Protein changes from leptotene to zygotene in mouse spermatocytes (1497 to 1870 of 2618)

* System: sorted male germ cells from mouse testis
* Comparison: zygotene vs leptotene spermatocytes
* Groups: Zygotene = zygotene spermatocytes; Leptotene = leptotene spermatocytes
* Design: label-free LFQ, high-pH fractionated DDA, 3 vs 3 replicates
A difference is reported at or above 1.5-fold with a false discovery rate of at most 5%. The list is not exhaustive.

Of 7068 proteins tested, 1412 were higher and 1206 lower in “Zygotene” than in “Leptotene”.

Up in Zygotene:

| symbol | name | fold change | consistent replicates |
| --- | --- | --- | --- |
| Mecp2 | Methyl-CpG-binding protein 2 | 2× | 3/3 |
| Calcoco1 | Calcium-binding and coiled-coil domain-containing protein 1 | 2× | 3/3 |
| Coq4 | Ubiquinone biosynthesis protein COQ4 homolog, mitochondrial | 2× | 3/3 |
| Spindoc | Spindlin interactor and repressor of chromatin-binding protein | 2× | 3/3 |
| Vezt | Vezatin | 2× | 3/3 |
| Rab43 | Ras-related protein Rab-43 | 2× | 3/3 |
| Mon1b | Vacuolar fusion protein MON1 homolog B | 2× | 3/3 |
| Vps13b | Intermembrane lipid transfer protein VPS13B | 2× | 3/3 |
| Hspa13 | Heat shock 70 kDa protein 13 | 2× | 3/3 |
| Lamtor5 | Ragulator complex protein LAMTOR5 | 2× | 3/3 |
| Ift122 | Intraflagellar transport protein 122 homolog | 2× | 3/3 |
| Btk | Tyrosine-protein kinase BTK | 2× | 3/3 |
| Gnai3 | Guanine nucleotide-binding protein G(i) subunit alpha-3 | 2× | 3/3 |
| Bod1 | Biorientation of chromosomes in cell division protein 1 | 2× | 3/3 |
| Dmac2 | Distal membrane-arm assembly complex protein 2 | 2× | 3/3 |
| Pdcd2l | Programmed cell death protein 2-like | 2× | 3/3 |
| Cfap58 | Cilia- and flagella-associated protein 58 | 2× | 3/3 |
| Pi4k2a | Phosphatidylinositol 4-kinase type 2-alpha | 2× | 3/3 |
| Atxn1l | Ataxin-1-like | 2× | 2/2 |
| Ppp3cc | Serine/threonine-protein phosphatase 2B catalytic subunit gamma isoform | 2× | 3/3 |
| Ext2 | Exostosin-2 | 2× | 3/3 |
| Ift46 | Intraflagellar transport protein 46 homolog | 2× | 3/3 |
| Osbpl8 | Oxysterol-binding protein-related protein 8 | 2× | 3/3 |
| Lonp2 | Lon protease homolog 2, peroxisomal | 2× | 3/3 |
| Kifap3 | Kinesin-associated protein 3 | 2× | 3/3 |
| Clcn5 | H(+)/Cl(-) exchange transporter 5 | 2× | 3/3 |
| Inpp1 | Inositol polyphosphate 1-phosphatase | 2× | 3/3 |
| Nubpl | Iron-sulfur cluster transfer protein NUBPL | 2× | 3/3 |
| Firrm | FIGNL1-interacting regulator of recombination and mitosis | 2× | 3/3 |
| Znf629 | Zinc finger protein 629 | 2× | 3/3 |
| Mrps5 | Small ribosomal subunit protein uS5m | 2× | 3/3 |
| Nptn | Neuroplastin | 2× | 3/3 |
| Vamp2 | Vesicle-associated membrane protein 2 | 2× | 3/3 |
| Cdan1 | Codanin-1 | 2× | 3/3 |
| Gtf3c4 | General transcription factor 3C polypeptide 4 | 2× | 3/3 |
| Tspyl5 | Testis-specific Y-encoded-like protein 5 | 2× | 3/3 |
| Selenos | Selenoprotein S | 2× | 3/3 |
| Zrsr2 | U2 small nuclear ribonucleoprotein auxiliary factor 35 kDa subunit-related protein 2 | 2× | 3/3 |
| R3hcc1l | Coiled-coil domain-containing protein R3HCC1L | 2× | 3/3 |
| Nfe2l1 | Endoplasmic reticulum membrane sensor NFE2L1 | 2× | 2/2 |
| Stag3 | Cohesin subunit SA-3 | 2× | 3/3 |
| Rpap2 | Putative RNA polymerase II subunit B1 CTD phosphatase Rpap2 | 2× | 3/3 |
| Smpd2 | Sphingomyelin phosphodiesterase 2 | 2× | 3/3 |
| Ergic2 | Endoplasmic reticulum-Golgi intermediate compartment protein 2 | 2× | 3/3 |
| Coa5 | Cytochrome c oxidase assembly factor 5 | 2× | 3/3 |
| Dmc1 | Meiotic recombination protein DMC1/LIM15 homolog | 2× | 3/3 |
| Emc1 | ER membrane protein complex subunit 1 | 2× | 3/3 |
| Slc25a31 | ADP/ATP translocase 4 | 2× | 3/3 |
| Tmem19 | Transmembrane protein 19 | 2× | 3/3 |
| Dnttip1 | Deoxynucleotidyltransferase terminal-interacting protein 1 | 2× | 3/3 |
| Acsf3 | Malonate--CoA ligase ACSF3, mitochondrial | 2× | 3/3 |
| Rad54l2 | Helicase ARIP4 | 2× | 3/3 |
| Clptm1 | Putative lipid scramblase CLPTM1 | 2× | 3/3 |
| Gapvd1 | GTPase-activating protein and VPS9 domain-containing protein 1 | 2× | 3/3 |
| Gns | N-acetylglucosamine-6-sulfatase | 2× | 3/3 |
| Smap2 | Stromal membrane-associated protein 2 | 2× | 3/3 |
| Chka | Choline kinase alpha | 2× | 3/3 |
| Lpcat4 | Lysophospholipid acyltransferase LPCAT4 | 2× | 3/3 |
| Ngly1 | Peptide-N(4)-(N-acetyl-beta-glucosaminyl)asparagine amidase | 2× | 3/3 |
| Rpl21 | Large ribosomal subunit protein eL21 | 2× | 3/3 |
| Asz1 | Ankyrin repeat, SAM and basic leucine zipper domain-containing protein 1 | 2× | 3/3 |
| Vti1b | Vesicle transport through interaction with t-SNAREs homolog 1B | 2× | 3/3 |
| Ndufa6 | NADH dehydrogenase [ubiquinone] 1 alpha subcomplex subunit 6 | 2× | 3/3 |
| Abhd5 | 1-acylglycerol-3-phosphate O-acyltransferase ABHD5 | 2× | 3/3 |
| Yrdc | Threonylcarbamoyl-AMP synthase | 2× | 3/3 |
| Prr12 | Proline-rich protein 12 | 2× | 2/2 |
| Rab10 | Ras-related protein Rab-10 | 2× | 3/3 |
| Sbf1 | Myotubularin-related protein 5 | 1.9× | 3/3 |
| Gpat2 | Glycerol-3-phosphate acyltransferase 2, mitochondrial | 1.9× | 3/3 |
| B3galt6 | Beta-1,3-galactosyltransferase 6 | 1.9× | 3/3 |
| Ndufb3 | NADH dehydrogenase [ubiquinone] 1 beta subcomplex subunit 3 | 1.9× | 3/3 |
| Gorasp2 | Golgi reassembly-stacking protein 2 | 1.9× | 3/3 |
| Thg1l | Probable tRNA(His) guanylyltransferase | 1.9× | 3/3 |
| Bltp2 | Bridge-like lipid transfer protein family member 2 | 1.9× | 3/3 |
| Znf654 | Zinc finger protein 654 | 1.9× | 3/3 |
| Vma12 | Vacuolar ATPase assembly protein VMA12 | 1.9× | 3/3 |
| Emc3 | ER membrane protein complex subunit 3 | 1.9× | 3/3 |
| Med23 | Mediator of RNA polymerase II transcription subunit 23 | 1.9× | 3/3 |
| Ift25 | Intraflagellar transport protein 25 homolog | 1.9× | 3/3 |
| Tbc1d8b | TBC1 domain family member 8B | 1.9× | 3/3 |
| Top1 | DNA topoisomerase 1 | 1.9× | 3/3 |
| Cyp20a1 | Cytochrome P450 20A1 | 1.9× | 3/3 |
| Ddx28 | Probable ATP-dependent RNA helicase DDX28 | 1.9× | 3/3 |
| Atrip | ATR-interacting protein | 1.9× | 3/3 |
| Tmed1 | Transmembrane emp24 domain-containing protein 1 | 1.9× | 3/3 |
| H1-6 | Histone H1t | 1.9× | 3/3 |
| Mix23 | Protein MIX23 | 1.9× | 3/3 |
| Uqcc2 | Ubiquinol-cytochrome c reductase complex assembly factor 2 | 1.9× | 3/3 |
| Nup37 | Nucleoporin Nup37 | 1.9× | 3/3 |
| Pdp1 | [Pyruvate dehydrogenase [acetyl-transferring]]-phosphatase 1, mitochondrial | 1.9× | 3/3 |
| Nek4 | Serine/threonine-protein kinase Nek4 | 1.9× | 3/3 |
| Snap23 | Synaptosomal-associated protein 23 | 1.9× | 3/3 |
| Tmem106b | Transmembrane protein 106B | 1.9× | 3/3 |
| Bod1l | Biorientation of chromosomes in cell division protein 1-like 1 | 1.9× | 3/3 |
| Chchd2 | Coiled-coil-helix-coiled-coil-helix domain-containing protein 2 | 1.9× | 3/3 |
| Phf12 | PHD finger protein 12 | 1.9× | 3/3 |
| Mrm3 | rRNA methyltransferase 3, mitochondrial | 1.9× | 3/3 |
| Ssr4 | Translocon-associated protein subunit delta | 1.9× | 3/3 |
| Creld2 | Protein disulfide isomerase Creld2 | 1.9× | 3/3 |
| Prdx4 | Peroxiredoxin-4 | 1.9× | 3/3 |
| Inpp4a | Inositol polyphosphate-4-phosphatase type I A | 1.9× | 3/3 |
| Mmgt1 | ER membrane protein complex subunit 5 | 1.9× | 3/3 |
| Myo9a | Unconventional myosin-IXa | 1.9× | 3/3 |
| H1-5 | Histone H1.5 | 1.9× | 3/3 |
| Tbl2 | Transducin beta-like protein 2 | 1.9× | 3/3 |
| Mrps24 | Small ribosomal subunit protein uS3m | 1.9× | 3/3 |
| Stx18 | Syntaxin-18 | 1.9× | 3/3 |
| Depdc7 | DEP domain-containing protein 7 | 1.9× | 3/3 |
| Smpd4 | Sphingomyelin phosphodiesterase 4 | 1.9× | 3/3 |
| Adnp | Activity-dependent neuroprotector homeobox protein | 1.9× | 3/3 |
| Rps6ka5 | Ribosomal protein S6 kinase alpha-5 | 1.9× | 3/3 |
| Slc16a10 | Monocarboxylate transporter 10 | 1.9× | 3/3 |
| Otud5 | OTU domain-containing protein 5 | 1.9× | 3/3 |
| Smc1b | Structural maintenance of chromosomes protein 1B | 1.9× | 3/3 |
| Ndufa7 | NADH dehydrogenase [ubiquinone] 1 alpha subcomplex subunit 7 | 1.9× | 3/3 |
| Gk | Glycerol kinase | 1.9× | 3/3 |
| Chmp6 | Charged multivesicular body protein 6 | 1.9× | 3/3 |
| Ndufs5 | NADH dehydrogenase [ubiquinone] iron-sulfur protein 5 | 1.9× | 3/3 |
| Map3k15 | Mitogen-activated protein kinase kinase kinase 15 | 1.9× | 3/3 |
| Dmac1 | Distal membrane-arm assembly complex protein 1 | 1.9× | 2/2 |
| Blzf1 | Golgin-45 | 1.9× | 3/3 |
| Dennd1a | DENN domain-containing protein 1A | 1.9× | 3/3 |
| Col4a2 | Collagen alpha-2(IV) chain | 1.9× | 3/3 |
| Dsp | Desmoplakin | 1.9× | 3/3 |
| Chchd6 | MICOS complex subunit Mic25 | 1.9× | 3/3 |
| Fbxw2 | F-box/WD repeat-containing protein 2 | 1.9× | 3/3 |
| Golga5 | Golgin subfamily A member 5 | 1.9× | 3/3 |
| Rusf1 | RUS family member 1 | 1.9× | 3/3 |
| Alg9 | Alpha-1,2-mannosyltransferase ALG9 | 1.9× | 3/3 |
| Mgat2 | Alpha-1,6-mannosyl-glycoprotein 2-beta-N-acetylglucosaminyltransferase | 1.9× | 3/3 |
| Dars2 | Aspartate--tRNA ligase, mitochondrial | 1.9× | 3/3 |
| Efcab2 | Dynein regulatory complex protein 8 | 1.9× | 3/3 |
| Atf6b | Cyclic AMP-dependent transcription factor ATF-6 beta | 1.9× | 3/3 |
| Dmac2l | ATP synthase subunit s, mitochondrial | 1.9× | 3/3 |
| Cdc42se2 | CDC42 small effector protein 2 | 1.9× | 3/3 |
| Tk2 | Thymidine kinase 2, mitochondrial | 1.9× | 3/3 |
| Supv3l1 | ATP-dependent RNA helicase SUPV3L1, mitochondrial | 1.9× | 3/3 |
| Slc27a1 | Long-chain fatty acid transport protein 1 | 1.9× | 3/3 |
| Sec22b | Vesicle-trafficking protein SEC22b | 1.9× | 3/3 |
| Brdt | Bromodomain testis-specific protein | 1.9× | 3/3 |
| Plekha8 | Pleckstrin homology domain-containing family A member 8 | 1.9× | 3/3 |
| Tmem259 | Membralin | 1.9× | 3/3 |
| Pramel1 | Preferentially expressed antigen in melanoma-like protein 1 | 1.9× | 3/3 |
| Pfkp | ATP-dependent 6-phosphofructokinase, platelet type | 1.9× | 3/3 |
| Nkap | NF-kappa-B-activating protein | 1.9× | 3/3 |
| Lss | Lanosterol synthase | 1.9× | 3/3 |
| Spg7 | Mitochondrial inner membrane m-AAA protease component paraplegin | 1.9× | 3/3 |
| Immp2l | Mitochondrial inner membrane protease subunit 2 | 1.9× | 3/3 |
| Rbfox2/Rbfox1 | RNA binding protein fox-1 homolog 2 | 1.9× | 3/3 |
| Arf4 | ADP-ribosylation factor 4 | 1.9× | 3/3 |
| Slc7a6 | Y+L amino acid transporter 2 | 1.9× | 3/3 |
| Fbp1 | Fructose-1,6-bisphosphatase 1 | 1.9× | 3/3 |
| Taco1 | Translational activator of cytochrome c oxidase 1 | 1.9× | 3/3 |
| Cbr4 | 3-oxoacyl-[acyl-carrier-protein] reductase | 1.9× | 3/3 |
| Gcc1 | GRIP and coiled-coil domain-containing protein 1 | 1.9× | 3/3 |
| Tmem30a | Cell cycle control protein 50A | 1.9× | 3/3 |
| Espn | Espin | 1.9× | 3/3 |
| Ptdss1 | Phosphatidylserine synthase 1 | 1.8× | 3/3 |
| Brd7 | Bromodomain-containing protein 7 | 1.8× | 3/3 |
| Clptm1l | Lipid scramblase CLPTM1L | 1.8× | 3/3 |
| Lsg1 | Large subunit GTPase 1 homolog | 1.8× | 3/3 |
| Tbp/Tbpl2 | TATA-box-binding protein | 1.8× | 3/3 |
| Suco | SUN domain-containing ossification factor | 1.8× | 3/3 |
| Sgpl1 | Sphingosine-1-phosphate lyase 1 | 1.8× | 3/3 |
| Tns3 | Tensin-3 | 1.8× | 3/3 |
| Cdc42bpa | Serine/threonine-protein kinase MRCK alpha | 1.8× | 3/3 |
| Uqcr10 | Cytochrome b-c1 complex subunit 9 | 1.8× | 3/3 |
| Ift52 | Intraflagellar transport protein 52 homolog | 1.8× | 3/3 |
| Mov10l1 | RNA helicase Mov10l1 | 1.8× | 3/3 |
| Wdr47 | WD repeat-containing protein 47 | 1.8× | 3/3 |
| Agpat3 | 1-acyl-sn-glycerol-3-phosphate acyltransferase gamma | 1.8× | 3/3 |
| Rab5b | Ras-related protein Rab-5B | 1.8× | 3/3 |
| Ttc17 | Tetratricopeptide repeat protein 17 | 1.8× | 3/3 |
| Nmes1 | Normal mucosa of esophagus-specific gene 1 protein | 1.8× | 3/3 |
| Timm50 | Mitochondrial import inner membrane translocase subunit TIM50 | 1.8× | 3/3 |
| Spcs3 | Signal peptidase complex subunit 3 | 1.8× | 3/3 |
| Emc6 | ER membrane protein complex subunit 6 | 1.8× | 3/3 |
| Ino80b | INO80 complex subunit B | 1.8× | 3/3 |
| Cpt2 | Carnitine O-palmitoyltransferase 2, mitochondrial | 1.8× | 3/3 |
| Pomt1 | Protein O-mannosyl-transferase 1 | 1.8× | 3/3 |
| Garnl3 | GTPase-activating Rap/Ran-GAP domain-like protein 3 | 1.8× | 3/3 |
| Uimc1 | BRCA1-A complex subunit RAP80 | 1.8× | 3/3 |
| Urb1 | Nucleolar pre-ribosomal-associated protein 1 | 1.8× | 3/3 |
| Erlin1 | Erlin-1 | 1.8× | 3/3 |
| Mrps7 | Small ribosomal subunit protein uS7m | 1.8× | 3/3 |
| Rps21 | Small ribosomal subunit protein eS21 | 1.8× | 3/3 |
| H2az2/H2az1 | Histone H2A.V | 1.8× | 3/3 |

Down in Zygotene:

| gene | name | fold change | consistent replicates |
| --- | --- | --- | --- |
| Abcf3 | ATP-binding cassette sub-family F member 3 | 1.9× | 3/3 |
| Mat2b | Methionine adenosyltransferase 2 subunit beta | 1.9× | 3/3 |
| Cdca7l | Cell division cycle-associated 7-like protein | 1.9× | 3/3 |
| Dpysl5 | Dihydropyrimidinase-related protein 5 | 1.9× | 3/3 |
| Ppp6r2 | Serine/threonine-protein phosphatase 6 regulatory subunit 2 | 1.9× | 3/3 |
| Ranbp6 | Ran-binding protein 6 | 1.9× | 3/3 |
| Snx12 | Sorting nexin-12 | 1.9× | 3/3 |
| Mex3d | RNA-binding protein MEX3D | 1.9× | 3/3 |
| Ube2l3 | Ubiquitin-conjugating enzyme E2 L3 | 1.9× | 3/3 |
| Psma5 | Proteasome subunit alpha type-5 | 1.9× | 3/3 |
| Pstk | L-seryl-tRNA(Sec) kinase | 1.9× | 3/3 |
| LRWD1 | Leucine-rich repeat and WD repeat-containing protein 1 | 1.9× | 3/3 |
| Hk2 | Hexokinase-2 | 1.9× | 3/3 |
| Ctsf | Cathepsin F | 1.9× | 3/3 |
| Znf219 | Zinc finger protein 219 | 1.9× | 3/3 |
| Crkl | Crk-like protein | 1.9× | 3/3 |
| Fdps | Farnesyl pyrophosphate synthase | 1.9× | 3/3 |
| Galt | Galactose-1-phosphate uridylyltransferase | 1.9× | 3/3 |
| Phkg2 | Phosphorylase b kinase gamma catalytic chain, liver/testis isoform | 1.9× | 3/3 |
| Hs1bp3 | HCLS1-binding protein 3 | 1.9× | 3/3 |
| Pcif1 | mRNA (2'-O-methyladenosine-N(6)-)-methyltransferase | 1.9× | 3/3 |
| Ppp1r14b | Protein phosphatase 1 regulatory subunit 14B | 1.9× | 3/3 |
| Dnmbp | Dynamin-binding protein | 1.9× | 3/3 |
| Top1mt | DNA topoisomerase I, mitochondrial | 1.9× | 3/3 |
| Gpd1 | Glycerol-3-phosphate dehydrogenase [NAD(+)], cytoplasmic | 1.9× | 3/3 |
| Arfgap2 | ADP-ribosylation factor GTPase-activating protein 2 | 1.9× | 3/3 |
| Klhdc10 | Kelch domain-containing protein 10 | 1.9× | 3/3 |
| Zyg11b | Protein zyg-11 homolog B | 1.8× | 3/3 |
| Hspbap1 | HSPB1-associated protein 1 | 1.8× | 3/3 |
| Myg1 | MYG1 exonuclease | 1.8× | 3/3 |
| Kiaa0513 | Uncharacterized protein KIAA0513 | 1.8× | 3/3 |
| Tppp | Tubulin polymerization-promoting protein | 1.8× | 3/3 |
| Trmt2a | tRNA (uracil-5-)-methyltransferase homolog A | 1.8× | 3/3 |
| Ing3 | Inhibitor of growth protein 3 | 1.8× | 3/3 |
| Fasn | Fatty acid synthase | 1.8× | 3/3 |
| Nudt11/Nudt10 | Diphosphoinositol polyphosphate phosphohydrolase 3-beta | 1.8× | 2/2 |
| Ldlrap1 | Low density lipoprotein receptor adapter protein 1 | 1.8× | 3/3 |
| Cchcr1 | Coiled-coil alpha-helical rod protein 1 | 1.8× | 3/3 |
| Mb21d2 | Nucleotidyltransferase MB21D2 | 1.8× | 3/3 |
| Eif4ebp1 | Eukaryotic translation initiation factor 4E-binding protein 1 | 1.8× | 3/3 |
| Prodh | Proline dehydrogenase 1, mitochondrial | 1.8× | 3/3 |
| Stat1 | Signal transducer and activator of transcription 1 | 1.8× | 3/3 |
| Arhgap1 | Rho GTPase-activating protein 1 | 1.8× | 3/3 |
| Cactin | Splicing factor Cactin | 1.8× | 3/3 |
| Cat | Catalase | 1.8× | 3/3 |
| Kif1b | Kinesin-like protein KIF1B | 1.8× | 3/3 |
| Akt1s1 | Proline-rich AKT1 substrate 1 | 1.8× | 3/3 |
| Trp53i11 | Tumor protein p53-inducible protein 11 | 1.8× | 3/3 |
| Gga3 | ADP-ribosylation factor-binding protein GGA3 | 1.8× | 3/3 |
| Cercam | Inactive glycosyltransferase 25 family member 3 | 1.8× | 3/3 |
| Lsm14a | Protein LSM14 homolog A | 1.8× | 3/3 |
| Mapkapk2 | MAP kinase-activated protein kinase 2 | 1.8× | 3/3 |
| Orc6 | Origin recognition complex subunit 6 | 1.8× | 3/3 |
| Puf60 | Poly(U)-binding-splicing factor PUF60 | 1.8× | 3/3 |
| Plcd1 | 1-phosphatidylinositol 4,5-bisphosphate phosphodiesterase delta-1 | 1.8× | 3/3 |
| Cenatac | Centrosomal AT-AC splicing factor | 1.8× | 3/3 |
| Nosip | Nitric oxide synthase-interacting protein | 1.8× | 3/3 |
| Anpep | Aminopeptidase N | 1.8× | 3/3 |
| Anp32e | Acidic leucine-rich nuclear phosphoprotein 32 family member E | 1.8× | 3/3 |
| Msn | Moesin | 1.8× | 3/3 |
| Cfl2 | Cofilin-2 | 1.8× | 3/3 |
| Eif3g | Eukaryotic translation initiation factor 3 subunit G | 1.8× | 3/3 |
| Ttc21a | Tetratricopeptide repeat protein 21A | 1.8× | 3/3 |
| Ythdf3 | YTH domain-containing family protein 3 | 1.8× | 3/3 |
| Arpp19 | cAMP-regulated phosphoprotein 19 | 1.8× | 3/3 |
| Irf2bpl | Probable E3 ubiquitin-protein ligase IRF2BPL | 1.8× | 3/3 |
| Samd1 | Sterile alpha motif domain-containing protein 1 | 1.8× | 3/3 |
| Pms2 | Mismatch repair endonuclease PMS2 | 1.8× | 3/3 |
| Prrc2c | Protein PRRC2C | 1.8× | 3/3 |
| Hif1an | Hypoxia-inducible factor 1-alpha inhibitor | 1.8× | 3/3 |
| Mrtfb | Myocardin-related transcription factor B | 1.8× | 3/3 |
| Cycs | Cytochrome c, somatic | 1.8× | 3/3 |
| Rsc1a1 | Regulatory solute carrier protein family 1 member 1 | 1.8× | 3/3 |
| Tnks1bp1 | 182 kDa tankyrase-1-binding protein | 1.8× | 3/3 |
| Pebp1 | Phosphatidylethanolamine-binding protein 1 | 1.8× | 3/3 |
| Camk4 | Calcium/calmodulin-dependent protein kinase type IV | 1.8× | 3/3 |
| Cbx2 | Chromobox protein homolog 2 | 1.8× | 3/3 |
| Mettl16 | RNA N(6)-adenosine-methyltransferase METTL16 | 1.8× | 3/3 |
| Cstb | Cystatin-B | 1.8× | 3/3 |
| Stmn1 | Stathmin | 1.8× | 3/3 |
| Psma3 | Proteasome subunit alpha type-3 | 1.8× | 3/3 |
| Mettl2 | tRNA N(3)-cytidine methyltransferase METTL2 | 1.8× | 3/3 |
| Rubcn | Run domain Beclin-1-interacting and cysteine-rich domain-containing protein | 1.8× | 3/3 |
| Ankrd11 | Ankyrin repeat domain-containing protein 11 | 1.8× | 3/3 |
| Hgh1 | Protein HGH1 homolog | 1.8× | 3/3 |
| Znf280d | Zinc finger protein 280D | 1.8× | 3/3 |
| Dph1 | 2-(3-amino-3-carboxypropyl)histidine synthase subunit 1 | 1.8× | 3/3 |
| Fancg | Fanconi anemia group G protein homolog | 1.8× | 3/3 |
| Rb1 | Retinoblastoma-associated protein | 1.8× | 3/3 |
| Srsf3 | Serine/arginine-rich splicing factor 3 | 1.8× | 3/3 |
| Zfp809 | Zinc finger protein 809 | 1.8× | 2/2 |
| Elp6 | Elongator complex protein 6 | 1.8× | 3/3 |
| Inppl1 | Phosphatidylinositol 3,4,5-trisphosphate 5-phosphatase 2 | 1.8× | 3/3 |
| Fam120c | Constitutive coactivator of PPAR-gamma-like protein 2 | 1.8× | 3/3 |
| Arl2 | ADP-ribosylation factor-like protein 2 | 1.8× | 3/3 |
| Slc27a2 | Long-chain fatty acid transport protein 2 | 1.8× | 3/3 |
| Pafah1b3 | Platelet-activating factor acetylhydrolase IB subunit alpha1 | 1.8× | 3/3 |
| Sec14l2 | SEC14-like protein 2 | 1.8× | 3/3 |
| Dnah1 | Dynein axonemal heavy chain 1 | 1.8× | 3/3 |
| Med28 | Mediator of RNA polymerase II transcription subunit 28 | 1.8× | 3/3 |
| Pnma5 | Paraneoplastic antigen-like protein 5 | 1.8× | 3/3 |
| Txnrd1 | Thioredoxin reductase 1, cytoplasmic | 1.8× | 3/3 |
| Tmem201 | Transmembrane protein 201 | 1.8× | 3/3 |
| Adi1 | Acireductone dioxygenase | 1.8× | 3/3 |
| Med16 | Mediator of RNA polymerase II transcription subunit 16 | 1.8× | 3/3 |
| Nbeal2 | Neurobeachin-like protein 2 | 1.8× | 3/3 |
| Stub1 | E3 ubiquitin-protein ligase CHIP | 1.8× | 3/3 |
| Anxa5 | Annexin A5 | 1.8× | 3/3 |
| Pdrg1 | p53 and DNA damage-regulated protein 1 | 1.8× | 3/3 |
| Ddx51 | ATP-dependent RNA helicase DDX51 | 1.8× | 3/3 |
| Nfyb | Nuclear transcription factor Y subunit beta | 1.8× | 3/3 |
| Thtpa | Thiamine-triphosphatase | 1.8× | 3/3 |
| Eif4e2 | Eukaryotic translation initiation factor 4E type 2 | 1.8× | 3/3 |
| Ube2o | (E3-independent) E2 ubiquitin-conjugating enzyme UBE2O | 1.8× | 3/3 |
| Habp2 | Factor VII-activating protease | 1.8× | 3/3 |
| Pard6b | Partitioning defective 6 homolog beta | 1.8× | 3/3 |
| Rps6ka1 | Ribosomal protein S6 kinase alpha-1 | 1.8× | 3/3 |
| Cmss1 | Protein CMSS1 | 1.8× | 3/3 |
| Ddx11 | ATP-dependent DNA helicase DDX11 | 1.8× | 3/3 |
| Pgm1 | Phosphoglucomutase-1 | 1.8× | 3/3 |
| Zc3h15 | Zinc finger CCCH domain-containing protein 15 | 1.8× | 3/3 |
| Rnf220 | E3 ubiquitin-protein ligase Rnf220 | 1.7× | 3/3 |
| R3hdm2 | R3H domain-containing protein 2 | 1.7× | 3/3 |
| Nsun5 | 28S rRNA (cytosine-C(5))-methyltransferase | 1.7× | 3/3 |
| Traip | E3 ubiquitin-protein ligase TRAIP | 1.7× | 3/3 |
| Lcor | Ligand-dependent corepressor | 1.7× | 3/3 |
| Uap1l1 | UDP-N-acetylhexosamine pyrophosphorylase-like protein 1 | 1.7× | 3/3 |
| Gpbp1l1 | Vasculin-like protein 1 | 1.7× | 3/3 |
| Aprt | Adenine phosphoribosyltransferase | 1.7× | 3/3 |
| Coro2a | Coronin-2A | 1.7× | 3/3 |
| Rab11fip1 | Rab11 family-interacting protein 1 | 1.7× | 3/3 |
| Tnrc6b | Trinucleotide repeat-containing gene 6B protein | 1.7× | 3/3 |
| Arhgap17 | Rho GTPase-activating protein 17 | 1.7× | 3/3 |
| Scrn2 | Secernin-2 | 1.7× | 3/3 |
| Cyria | CYFIP-related Rac1 interactor A | 1.7× | 3/3 |
| Clip1 | CAP-Gly domain-containing linker protein 1 | 1.7× | 3/3 |
| Ppp4r1 | Serine/threonine-protein phosphatase 4 regulatory subunit 1 | 1.7× | 3/3 |
| Pmvk | Phosphomevalonate kinase | 1.7× | 3/3 |
| Rnf40 | E3 ubiquitin-protein ligase BRE1B | 1.7× | 3/3 |
| Wdtc1 | WD and tetratricopeptide repeats protein 1 | 1.7× | 3/3 |
| Traf7 | E3 ubiquitin-protein ligase TRAF7 | 1.7× | 3/3 |
| Med19 | Mediator of RNA polymerase II transcription subunit 19 | 1.7× | 3/3 |
| Utp11 | Probable U3 small nucleolar RNA-associated protein 11 | 1.7× | 3/3 |
| Lcat | Phosphatidylcholine-sterol acyltransferase | 1.7× | 3/3 |
| Wdr91 | WD repeat-containing protein 91 | 1.7× | 3/3 |
| Plcg1 | 1-phosphatidylinositol 4,5-bisphosphate phosphodiesterase gamma-1 | 1.7× | 3/3 |
| Oga | Protein O-GlcNAcase | 1.7× | 3/3 |
| Melk | Maternal embryonic leucine zipper kinase | 1.7× | 3/3 |
| Impdh2 | Inosine-5'-monophosphate dehydrogenase 2 | 1.7× | 3/3 |
| Nhlrc2 | NHL repeat-containing protein 2 | 1.7× | 3/3 |
| Khdrbs1 | KH domain-containing, RNA-binding, signal transduction-associated protein 1 | 1.7× | 3/3 |
| Gpsm2 | G-protein-signaling modulator 2 | 1.7× | 3/3 |
| Odf2 | Outer dense fiber protein 2 | 1.7× | 3/3 |
| Bpgm | Bisphosphoglycerate mutase | 1.7× | 3/3 |
| Cdk5rap2 | CDK5 regulatory subunit-associated protein 2 | 1.7× | 3/3 |
| Myh11 | Myosin-11 | 1.7× | 3/3 |
| Casp3 | Caspase-3 | 1.7× | 3/3 |
| Stambp | STAM-binding protein | 1.7× | 3/3 |
| Actn1 | Alpha-actinin-1 | 1.7× | 3/3 |
| Brf1 | Transcription factor IIIB 90 kDa subunit | 1.7× | 3/3 |
| Ahsa1 | Activator of 90 kDa heat shock protein ATPase homolog 1 | 1.7× | 3/3 |
| Ep300 | Histone acetyltransferase p300 | 1.7× | 3/3 |
| Unc45a | Protein unc-45 homolog A | 1.7× | 3/3 |
| Ccnl2 | Cyclin-L2 | 1.7× | 3/3 |
| Q5XFZ0 | UPF0711 protein C18orf21 homolog | 1.7× | 3/3 |
| Rpf1 | Ribosome production factor 1 | 1.7× | 3/3 |
| Casp7 | Caspase-7 | 1.7× | 3/3 |
| Rpf2 | Ribosome production factor 2 homolog | 1.7× | 3/3 |
| Dda1 | DET1- and DDB1-associated protein 1 | 1.7× | 3/3 |
| Tuba3a | Tubulin alpha-3 chain | 1.7× | 3/3 |
| Cpeb2 | Cytoplasmic polyadenylation element-binding protein 2 | 1.7× | 3/3 |
| Eif4a1 | Eukaryotic initiation factor 4A-I | 1.7× | 3/3 |
| Eef2 | Elongation factor 2 | 1.7× | 3/3 |
| Ugt1a7 | UDP-glucuronosyltransferase 1A7 | 1.7× | 3/3 |
| Cd2bp2 | CD2 antigen cytoplasmic tail-binding protein 2 | 1.7× | 3/3 |
| Gtf2a2 | Transcription initiation factor IIA subunit 2 | 1.7× | 3/3 |
| Map7d1 | MAP7 domain-containing protein 1 | 1.7× | 3/3 |
| Ccdc9 | Coiled-coil domain-containing protein 9 | 1.7× | 3/3 |
| Rec8 | Meiotic recombination protein REC8 homolog | 1.7× | 3/3 |
| Ccdc25 | Coiled-coil domain-containing protein 25 | 1.7× | 3/3 |
| Tbl1x | F-box-like/WD repeat-containing protein TBL1X | 1.7× | 3/3 |
| Med25 | Mediator of RNA polymerase II transcription subunit 25 | 1.7× | 3/3 |
| Fsd1 | Fibronectin type III and SPRY domain-containing protein 1 | 1.7× | 3/3 |
| Jpt1 | Jupiter microtubule associated homolog 1 | 1.7× | 3/3 |
| Itgb1bp1 | Integrin beta-1-binding protein 1 | 1.7× | 3/3 |
| Specc1 | Cytospin-B | 1.7× | 3/3 |
| Lpp | Lipoma-preferred partner homolog | 1.7× | 3/3 |